Pseudomonas putida yfcH Conserved protein with NAD(P)-binding Rossmann-fold domain

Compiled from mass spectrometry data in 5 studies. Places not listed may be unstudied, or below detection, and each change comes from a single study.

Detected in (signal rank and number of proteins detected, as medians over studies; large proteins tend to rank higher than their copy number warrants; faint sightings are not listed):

cultured cells  #1100 of 2100 (4 studies, 610 to 1200)

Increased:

CRISPRi PP_0368+PP_0751+PP_0812+PP_0815 vs control strain [Pseudomonas putida KT2440 CRISPRi strains engineered for isoprenol production]: 8.7× (n=3)
CRISPRi PP_0368+PP_0751+PP_0812 vs control strain [Pseudomonas putida KT2440 CRISPRi strains engineered for isoprenol production]: 6.3× (n=3)
CRISPRi PP_0368+PP_0812+PP_0813+PP_0815 vs control strain [Pseudomonas putida KT2440 CRISPRi strains engineered for isoprenol production]: 9.5× (n=3)
CRISPRi PP_0368+PP_0812+PP_0814 vs control strain [Pseudomonas putida KT2440 CRISPRi strains engineered for isoprenol production]: 7× (n=3); this study has 8 more such comparisons

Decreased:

p-coumarate added to D-alanine and L-malate vs D-alanine and L-malate alone [engineered Pseudomonas putida KT2440 strain grown in M9 minimal medium]: 2.7× (n=3)